# fanci Fanconi anemia group I protein isoform X1, Danio rerio

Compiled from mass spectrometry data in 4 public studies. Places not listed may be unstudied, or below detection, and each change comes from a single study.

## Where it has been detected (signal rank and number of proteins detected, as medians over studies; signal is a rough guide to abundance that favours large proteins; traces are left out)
* larval trunk: #1100 of 6800 (1 study)
* sperm: #1700 of 4700 (1 study)
* embryo: #2600 of 3800 (1 study)
* PAC2 cells: #4400 of 6400 (1 study)

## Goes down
* day 14 (stationary phase) vs day 8 (exponential phase) [zebrafish PAC2 embryonic cell line cultured cells]: 3x (n=4)
* day 28 (late stationary phase) vs day 4 (early exponential phase) [zebrafish PAC2 embryonic cell line cultured cells]: 5.4x (n=3)
* day 18 (early stationary phase) vs day 7 (mid-exponential phase) [zebrafish PAC2 embryonic cell line cultured cells]: 5.7x (n=3)